Tc00.1047053509979.150 – Nitrilase, putative in Trypanosoma cruzi

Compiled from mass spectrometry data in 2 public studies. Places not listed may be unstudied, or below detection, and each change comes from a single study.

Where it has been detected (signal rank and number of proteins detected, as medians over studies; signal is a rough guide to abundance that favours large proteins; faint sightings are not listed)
• cultured cells  rank 390 of 1900 (1 study)
• cultured cells  rank 420 of 1900 (1 study)
• epimastigotes  rank 1600 of 7500 (1 study)
• trypomastigotes  rank 2200 of 3400 (1 study)
• amastigotes  rank 2900 of 4700 (1 study)